Title: Sus scrofa GNB2 G protein subunit beta 2

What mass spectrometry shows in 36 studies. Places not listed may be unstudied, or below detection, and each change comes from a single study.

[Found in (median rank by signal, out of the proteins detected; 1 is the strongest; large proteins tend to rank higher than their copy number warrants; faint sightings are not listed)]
• peripheral blood mononuclear cells	no. 140 of 2800 (1 study)
• caudate nucleus	no. 210 of 5100 (1 study)
• airway leukocytes	no. 150 of 2400 (1 study)
• lung	no. 210 of 4200 (2 studies, 180 to 230)
• glomerulus	no. 130 of 1400 (1 study)
• cerebral cortex	no. 310 of 4600 (1 study)
• artery	no. 220 of 2100 (1 study)
• pancreatic ductal organoids	no. 520 of 8300 (1 study)
• lung	no. 360 of 2800 (2 studies, 210 to 510)
• lung lower lobe	no. 500 of 3200 (1 study)
• pancreas	no. 780 of 6500 (2 studies, 530 to 1000)
• lung upper lobe	no. 530 of 2900 (1 study)
• breast	no. 480 of 2200 (1 study)
• IPEC-J2 cells	no. 590 of 2000 (1 study)
• granulosa cells	no. 810 of 3700 (2 studies, 590 to 1000)
• liver	no. 840 of 3700 (2 studies, 760 to 920)
• jejunum	no. 520 of 1300 (1 study)
• jejunum (Sus scrofa domesticus with Porcine epidemic diarrhea virus)	no. 530 of 1300 (1 study)
• IPEC-J2 cells (Sus scrofa with Salmonella enterica)	no. 700 of 2100 (1 study)
• sperm	no. 670 of 1800 (1 study)
• heart left ventricle	no. 820 of 2400 (2 studies, 740 to 900)
• longissimus dorsi muscle	no. 1300 of 5100 (1 study)
• blood plasma	no. 620 of 1000 (1 study)
• heart	no. 980 of 2400 (1 study)
• endometrium	no. 1500 of 5100 (1 study)
• skeletal muscle	no. 1300 of 3000 (1 study)
• anterior pituitary cells	no. 2500 of 6400 (1 study)
• kidney	no. 2200 of 3300 (1 study)

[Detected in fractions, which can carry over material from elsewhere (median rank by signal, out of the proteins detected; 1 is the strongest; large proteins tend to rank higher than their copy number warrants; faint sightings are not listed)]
• gastric parietal cells, tubulovesicles	no. 120 of 2400 (1 study)
• gastric parietal cells, stimulation-associated vesicles	no. 130 of 2400 (1 study)
• seminal plasma, extracellular vesicles	no. 130 of 1500 (4 studies, 46 to 240)
• milk, extracellular vesicles	no. 83 of 280 (1 study)
• artery, decellularized extracellular matrix	no. 450 of 2400 (1 study)
• liver, microsomes	no. 440 of 1600 (1 study)

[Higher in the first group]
• 240 days vs 60 days of age [backfat of Ningxiang barrow pigs]: 1.5× (n=3)
• 360 days vs 60 days of age [backfat of Ningxiang barrow pigs]: 1.4× (n=3)

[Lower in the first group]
• 6 months vs 0 months old, large-body Lijiang pigs [longissimus dorsi muscle of large-body Lijiang pigs]: 1.9× (n=3)